Formylglycinamide ribonucleotide amidotransferase (5566442), Aedes aegypti [Q17A67]

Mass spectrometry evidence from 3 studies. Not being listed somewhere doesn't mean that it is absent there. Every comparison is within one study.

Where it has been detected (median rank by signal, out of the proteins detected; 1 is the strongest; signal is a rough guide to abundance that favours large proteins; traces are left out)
testis (Aedes aegypti with Wolbachia pipientis)	#220 of 2400 (1 study)
embryo (Aedes aegypti with Wolbachia pipientis)	#160 of 1000 (1 study)
Aag-2 cells	#420 of 1400 (1 study)
midgut	#670 of 2900 (1 study)
Aag-2 cells (Aedes aegypti with Chikungunya virus)	#460 of 1300 (1 study)